Title: Streptomyces coelicolor SCO2270, Membrane protein

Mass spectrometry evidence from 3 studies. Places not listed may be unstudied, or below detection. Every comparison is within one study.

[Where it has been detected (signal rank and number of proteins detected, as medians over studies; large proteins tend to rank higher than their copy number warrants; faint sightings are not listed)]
- cultured cells [rank 390 of 1800 (3 studies, 150 to 1300)]

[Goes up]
- strain 2H1A vs wild type [Streptomyces coelicolor colonies grown on SFM agar]: 2.1x (n=3)
- strain 8H1B vs wild type [Streptomyces coelicolor colonies grown on SFM agar]: 1.7x (n=3)
- strain 9H1B vs wild type [Streptomyces coelicolor colonies grown on SFM agar]: 2x (n=3)

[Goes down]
- atrA overexpression vs empty vector, both in scbA deletion strain, 27 h [Streptomyces coelicolor A3(2) scbA deletion strains grown on solid 79NG medium]: 1.5x (n=3)